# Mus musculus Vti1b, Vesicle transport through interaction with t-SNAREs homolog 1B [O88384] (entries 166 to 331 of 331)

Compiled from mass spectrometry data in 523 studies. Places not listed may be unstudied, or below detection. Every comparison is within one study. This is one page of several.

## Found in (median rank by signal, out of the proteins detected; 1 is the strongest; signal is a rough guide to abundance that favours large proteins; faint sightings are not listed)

quadriceps muscle	no. 2000 of 3100 (1 study)
cortex	no. 2600 of 5400 (2 studies)
CD4+ T cells	no. 3000 of 7100 (6 studies, 2600 to 4200)
sperm	no. 2400 of 4600 (2 studies, 2200 to 2600)
marginal zone B cells	no. 2500 of 4900 (1 study)
cytotoxic T cells	no. 2900 of 6600 (5 studies, 2800 to 3700)
splenic marginal zone B cells	no. 2500 of 4900 (1 study)
left ventricle	no. 2500 of 4900 (4 studies, 2300 to 2800)
nucleus accumbens	no. 2600 of 5400 (1 study)
mixed forebrain culture	no. 2100 of 3300 (1 study)
soleus muscle	no. 2400 of 4500 (4 studies, 900 to 3100)
heart left ventricle	no. 2500 of 4700 (2 studies, 2200 to 2800)
blood myeloid cells	no. 2800 of 6000 (1 study)
right atrium	no. 2700 of 5500 (2 studies, 2200 to 3200)
right ventricle	no. 2500 of 4900 (3 studies, 2300 to 3300)
thalamus	no. 3400 of 8800 (1 study)
head	no. 2800 of 5800 (1 study)
CLU177 cells	no. 2300 of 4100 (1 study)
Y1 cells	no. 2100 of 3400 (1 study)
neural retina	no. 2900 of 6200 (2 studies, 2300 to 3500)
synovial fluid cells	no. 2000 of 3100 (1 study)
aorta	no. 2500 of 4600 (2 studies, 2400 to 2500)
neuroblastoma tumor	no. 3300 of 8200 (2 studies, 3200 to 3500)
colon epithelial cells	no. 2500 of 4700 (5 studies, 1900 to 4300)
T-cell blasts	no. 2400 of 4100 (1 study)
Paneth cells (Mus musculus with Salmonella enterica)	no. 2500 of 4600 (1 study)
γδT17 cells	no. 2900 of 6100 (1 study)
Neuro-2a cells	no. 2700 of 5200 (2 studies, 2100 to 3300)
cancer-associated fibroblasts	no. 2800 of 5500 (1 study)
granulosa cells	no. 2200 of 3200 (1 study)
large intestine	no. 3300 of 7300 (1 study)
T cells	no. 3000 of 6100 (3 studies, 2300 to 3600)
activated CD4+ T cells	no. 2600 of 4600 (2 studies, 2200 to 3000)
brainstem	no. 2700 of 5000 (2 studies, 2300 to 3100)
round spermatids	no. 3000 of 6100 (2 studies, 2900 to 3100)
small intestine	no. 3000 of 6000 (2 studies, 2800 to 3200)
Paneth cells	no. 2600 of 4600 (1 study)
Ba/F3 cells	no. 2800 of 5300 (2 studies, 2800 to 2900)
sublingual gland	no. 2400 of 3900 (1 study)
retina	no. 3000 of 5800 (7 studies, 1600 to 3900)
liver	no. 2900 of 5400 (54 studies, middle half 2200 to 3200)
lung fibroblasts	no. 3300 of 7100 (1 study)
testis	no. 3400 of 7200 (5 studies, 2400 to 4900)
cecum	no. 2600 of 4200 (1 study)
blood progenitor cells	no. 3600 of 8300 (1 study)
kidney	no. 3100 of 6000 (15 studies, middle half 2600 to 3500)
activated splenocytes	no. 2900 of 5000 (1 study)
mesangial cells	no. 2400 of 3500 (1 study)
AML cells	no. 3000 of 5600 (1 study)
calvaria	no. 2800 of 4600 (1 study)
cardiac outflow tract	no. 3300 of 6200 (1 study)
neocortex	no. 3000 of 5100 (1 study)
forebrain	no. 3600 of 7600 (1 study)
hematopoietic progenitor cells	no. 3400 of 6600 (1 study)
cardiomyocytes	no. 3200 of 5800 (2 studies, 2600 to 3700)
pluripotent stem cells	no. 3600 of 7000 (1 study)
Th2 cells	no. 3600 of 7200 (2 studies, 2700 to 4400)
MH22a cells	no. 3400 of 6300 (1 study)
lymph node T cells	no. 3600 of 7000 (1 study)
ovary	no. 3600 of 6900 (2 studies, 3000 to 4100)
submandibular gland	no. 2700 of 3900 (1 study)
circle of Willis	no. 2800 of 4000 (1 study)
B16-F10 cells	no. 3800 of 7400 (1 study)
kidney tubules	no. 3500 of 6100 (2 studies, 3100 to 3800)
IMG microglial cells	no. 4000 of 7700 (2 studies, 3500 to 4400)
lung tumor	no. 3400 of 5500 (1 study)
intestinal organoids	no. 3300 of 5300 (2 studies, 2900 to 3800)
cortical astrocytes	no. 3800 of 6500 (1 study)
ML-1 cells	no. 3900 of 7100 (1 study)
gastruloids	no. 3400 of 5000 (1 study)
iKras PDAC cells	no. 3400 of 5100 (1 study)
diaphragm	no. 3700 of 6100 (1 study)
NSC-34 cells	no. 3800 of 6300 (1 study)
spinal cord stem cell cultures	no. 3400 of 4900 (1 study)
spinal cord neural stem cells	no. 3600 of 5400 (1 study)
BMA3.1A7 cells	no. 3600 of 5500 (1 study)
ileum	no. 3800 of 6100 (1 study)
LM3 cells	no. 3800 of 5800 (1 study)
N9 microglia	no. 4000 of 6300 (1 study)
bone marrow inflammatory monocytes	no. 4100 of 6700 (1 study)
embryo head	no. 4800 of 7400 (1 study)

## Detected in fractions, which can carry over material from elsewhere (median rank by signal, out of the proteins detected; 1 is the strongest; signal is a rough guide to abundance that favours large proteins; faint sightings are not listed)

brain endothelial cells, extracellular vesicles	no. 110 of 4900 (1 study)
bone marrow-derived dendritic cells, phagosomes	no. 240 of 2300 (1 study)
bone marrow-derived macrophages, phagosomes	no. 310 of 2100 (1 study)
B16-F1R2 cells, extracellular vesicles	no. 330 of 1500 (1 study)
RAW264.7 cells, phagosomes	no. 440 of 2800 (1 study)
E0771 LM2 cells, plasma membrane	no. 490 of 3300 (1 study)
B16-F1 cells, extracellular vesicles	no. 330 of 1500 (1 study)
B16-F10 cells, extracellular vesicles	no. 370 of 1400 (2 studies, 350 to 390)
B16-F10 cells, protein aggregates	no. 380 of 1400 (1 study)
cerebral cortex, synaptosomes	no. 1200 of 8100 (1 study)
T-cell blasts, exosomes	no. 730 of 3100 (1 study)
frontal cortex, synaptosomes	no. 740 of 3000 (1 study)
cortical neuron soma, soma	no. 1100 of 5800 (1 study)
T-cell blasts, T-cell immunological synaptosomes	no. 830 of 3300 (1 study)
bone marrow, membranes	no. 1400 of 8500 (1 study)
brain, membranes	no. 1100 of 4300 (2 studies, 1000 to 1100)
hippocampus, synaptosomes	no. 1200 of 5000 (3 studies, 640 to 1300)
small intestinal epithelial cells, membranes	no. 1400 of 6400 (1 study)
cerebral cortex, cytosol	no. 1600 of 8200 (1 study)
brain, extracellular vesicles	no. 1100 of 3700 (1 study)
embryonic stem cells, nucleus	no. 1700 of 6700 (1 study)
C2C12 cells, cytoplasm	no. 1700 of 6900 (1 study)
hippocampus, cytosol	no. 1900 of 7800 (1 study)
brain microvessels, microvascular fragments	no. 2200 of 9100 (1 study)
gonadal white adipocytes, culture medium	no. 2000 of 6900 (1 study)

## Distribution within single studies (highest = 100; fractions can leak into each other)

lung 100, spleen 63, kidney 39, thymus 18
gonadal adipose tissue 100, subcutaneous white adipose tissue 98, brain 89, spleen 85, down to heart 43
sciatic nerve 100, dorsal root ganglion 31, dorsal spinal cord 20, paw skin 12
fractions of 4T1 cells: small extracellular vesicles 100, motile vesicles 92, blebbisomes 59, 2800 g pellet 37, down to large extracellular vesicles 21

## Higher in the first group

membrane fraction of bone marrow cells from INR leukemic mice co-cultured with bone marrow endothelial cells | Compound 27 Elovl1 inhibitor (7 days) vs vehicle | 1.7x (n=3)
mouse embryonic fibroblasts and early iPSC colonies during reprogramming with Yamanaka factors | CYLD-deficient vs wild-type, day 3 of reprogramming | 1.6x (n=3)
epididymal visceral white adipose tissue of mice | 4 weeks high-fat diet then 4 weeks chow vs 8 weeks regular chow | 2x (n=5)
neutrophils differentiated from mouse Hoxb8 cells for 4 days vs mouse Hoxb8 cell-derived progenitors, before differentiation | day 4 neutrophils vs day 0 progenitors, control cells | 1.8x (n=3)
mini-gut organoids grown from mouse Lgr5+ intestinal stem cells in Matrigel | differentiated enterocyte-like state (Wnt inhibition with IWP-2) vs crypt-like state (Wnt stimulation with CHIR99021) | 2x (n=3)
mini-gut organoids grown in Matrigel from mouse Lgr5+ intestinal stem cells | differentiated (Wnt inhibition, IWP-2) vs crypt-like (Wnt stimulation, CHIR99021) | 2x (n=3)
kidney of male mice | ischemia-reperfusion injury vs sham, both on methionine-deprived diet | 1.6x (n=3)
livers of adult female mice after 24 h fasting | hepatocyte Tsc1 knockout with RagA GTP vs wild type | 1.3x (n=4)
cultured primary mouse mast cells | IgE and IL-4 vs untreated | 1.9x (n=4)
neocortex lysate of CD-1 mice | P0 vs E17 | 1.6x (n=3)
pancreatic islets of female mice | beta-cell Vps41 knockout vs floxed control | 1.6x (n=3)
sorted male germ cells from mouse testis | round spermatids vs late diplotene spermatocytes | 1.5x (n=3)
sorted male germ cells from mouse testis | zygotene vs leptotene spermatocytes | 2x (n=3)
subcutaneous white adipose tissue of male C57BL/6J mice | cold (5 °C) vs thermoneutral (30 °C), 3 weeks | 1.6x (n=5)
murine T cells | hypoxia vs normoxia, wild type | 1.7x (n=4)
testis of 11-month-old male mice | human aromatase overexpression (AROM+) vs wild type | 1.5x (n=3)

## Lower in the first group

primary B cells from mouse lymph nodes, activated in culture | LPS + IL-4 stimulation vs naive | 1.6x (n=3)
B cells purified from lymph nodes of adult C57BL/6 mice | anti-IgM + anti-CD40 (40 h) vs naive | 1.8x (n=3)
bone marrow-derived macrophages from C57BL/6 mice differentiated in culture with M-CSF | PGN4.9 nanoadjuvant vs no nanoadjuvant, in IL-4-polarised macrophages | 4x (n=3)
mouse embryonic fibroblasts and early iPSC colonies during reprogramming with Yamanaka factors | day 3 vs day 0 of reprogramming, CYLD-deficient | 1.5x (n=3)
mouse E14Tg2a embryonic stem cells | epiblast-like stem cells (72 h) vs 2iL ground state | 1.6x (n=3)
immortalized adult-derived mouse microglial (IMG) cells | Kdm5b knockout pool vs wild type, both with 50 mM ethanol for 24 h | 1.8x (n=3)
mitochondria isolated from liver of adult C3H/HeJ mice | DEN-induced tumor vs saline-treated liver | 3.1x (n=8)
allograft tumors of mouse melanoma cells grown in C57BL/6 mice | Ndufs4 knockout vs non-targeting control | 1.3x (n=4)
purified monocytic myeloid-derived suppressor cells differentiated ex vivo from bone marrow of C57BL/6 mice vs ex vivo differentiated bone marrow-derived myeloid cells of C57BL/6 mice cultured in B16F0-MCSF conditioned medium | monocytic MDSC vs TAM | 6.2x (n=3)
primary hepatocytes isolated from liver of adult male C57BL/6NTac mice and 2D-cultured vs liver of adult male C57BL/6NTac mice | 24 h 2D culture of primary hepatocytes vs whole liver | 2x (n=8)
sorted male germ cells from mouse testis | early diplotene vs late pachytene spermatocytes | 1.5x (n=3)

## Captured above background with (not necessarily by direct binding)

streptavidin pull-downs of V5-FZD4-BioID from mouse bEnd.3 brain endothelial cells vs streptavidin pull-downs of GFP-BioID from mouse bEnd.3 brain endothelial cells | FZD4-BioID pull-down vs GFP-BioID pull-down | 3.1x (n=2)
streptavidin pull-downs from L3-L5 dorsal root ganglia of adult mice fed biotin water | Advillin-Cre TurboID vs Cre-negative control, both given biotin water | 11x (n=8)
anti-AP-2α pull-downs from embryonic mouse telencephalon (cortex) lysates vs anti-IgG pull-downs from embryonic mouse telencephalon (cortex) lysates | AP-2α pull-down vs control IgG | quantified only in AP-2α pull-down (n=5)
anti-HA pull-downs from immortalized mouse embryonic fibroblasts | LysoTag lysosome IP vs mock IP, wild-type VPS35 | 12x (n=6)
anti-HA pull-downs from immortalized mouse embryonic fibroblasts | LysoTag lysosome IP vs mock IP, VPS35 D620N | 14x (n=6)
anti-HA pull-downs from homozygous VPS35 D620N knock-in mouse embryonic fibroblasts | LysoTag lysosome IP vs mock IP | 9.1x (n=6)
lysosomal immunoprecipitates from doxycycline-inducible Cas9 mouse embryonic fibroblasts expressing TMEM192 tags | TMEM192-3xHA Lyso-IP vs TMEM192-2xFlag control IP | 2.2x (n=4)
primary hippocampal neurons from wild-type neonatal mice cultured to DIV12, biotinylated by antibody-guided proximity labeling | anti-IgLON5 antibody-induced IgLON5 cluster proximity labeling vs control IgG labeling | 2.5x (n=4)
lysosome immunoprecipitates from liver of adult mice | LysoTag (L+) lysosome IP vs control (L-) IP | 38x (n=3)
anti-HA lysosome immunoprecipitates from mouse Neuro-2a neuroblastoma cells | TMEM192-3xHA anti-HA LysoIP vs untagged background, cells expressing human APOE3 | 12x (n=3)
anti-HA lysosome immunoprecipitates from mouse Neuro-2a neuroblastoma cells | TMEM192-3xHA anti-HA LysoIP vs untagged background, cells expressing human APOE4 | 7.6x (n=3)
streptavidin pull-downs of APEX2-biotinylated proteins from the substantia nigra pars compacta of adult mice with Anxa1-Cre-targeted dopamine neurons | Anxa1-Cre APEX2 pull-down vs Cre-negative control, Lrrk2 G2019S vehicle | quantified only in G2019S vehicle (n=3)

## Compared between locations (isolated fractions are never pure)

extracellular vesicles from mouse 4T1 breast cancer cells | MoVes vs large EVs | 3.8x higher (n=3)
Mus musculus | dorsal spinal cord vs dorsal root ganglia | 1.5x lower (n=6)
Mus musculus | kidney vs brain | 1.4x lower (n=2)
Mus musculus nuclear extract | kidney vs liver, ZT4 | 1.6x higher (n=3)
Mus musculus nuclear extract | kidney vs liver, ZT7 | 2.1x higher (n=3)
Mus musculus | liver vs brain | 1.3x lower (n=2)
Mus musculus | lung vs kidney | 2.3x higher (n=3)
Mus musculus nuclear extract | lung vs liver, ZT7 | 2.3x higher (n=3)
Mus musculus T-cell blasts | TIS vs parental cell lysate | 3.2x higher (n=3)
Mus musculus T-cell blasts | exosomes vs parental cell lysate | 19x higher (n=3)
Mus musculus T-cell blasts | TIS vs parental cell lysate | 17x higher (n=3)
Mus musculus T-cell blasts | exosomes vs parental cell lysate | 1.7x higher (n=3)
Mus musculus | thymus vs spleen | 3.8x lower (n=3)

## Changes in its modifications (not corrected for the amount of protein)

S145 phosphorylation (O88384): mouse 3T3-L1 adipocytes differentiated in culture | insulin (100 nM, 10 min) vs no insulin, in control cells | 2.1x lower (n=6)
S145 phosphorylation (O88384): mouse 3T3-L1 adipocytes differentiated in culture | insulin (100 nM, 10 min) vs no insulin, in TNF-treated cells | 1.7x lower (n=4)
S145 phosphorylation (O88384): mouse 3T3-L1 adipocytes differentiated in culture | chronic insulin vs untreated, both insulin-stimulated | 2.3x higher (n=4)
S145 phosphorylation (O88384): mouse 3T3-L1 adipocytes differentiated in culture | TNF vs untreated, both insulin-stimulated | 1.7x higher (n=4)